**Proline-rich protein 3 (Prr3), Rattus norvegicus**

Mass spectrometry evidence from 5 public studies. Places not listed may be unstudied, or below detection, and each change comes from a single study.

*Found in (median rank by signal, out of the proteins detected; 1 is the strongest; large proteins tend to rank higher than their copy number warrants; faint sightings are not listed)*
• hippocampus | rank 4800 of 8500 (2 studies, 4300 to 5400)
• cultured neuronal cells | rank 4400 of 6300 (1 study)
• INS-1E cells | rank 5700 of 10000 (1 study)
• bone marrow mesenchymal stromal cells | rank 5000 of 7300 (1 study)

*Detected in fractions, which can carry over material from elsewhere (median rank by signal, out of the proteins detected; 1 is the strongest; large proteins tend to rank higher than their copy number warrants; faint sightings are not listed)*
• INS-1E cells, nucleus | rank 2100 of 9300 (1 study)

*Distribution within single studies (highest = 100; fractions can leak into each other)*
• fractions of INS-1E cells: nucleus 100, membranes 19, whole 12

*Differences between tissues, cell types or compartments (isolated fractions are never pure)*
• Rattus norvegicus INS-1E cells; nucleus vs total lysate: 6.8-fold higher (n=3)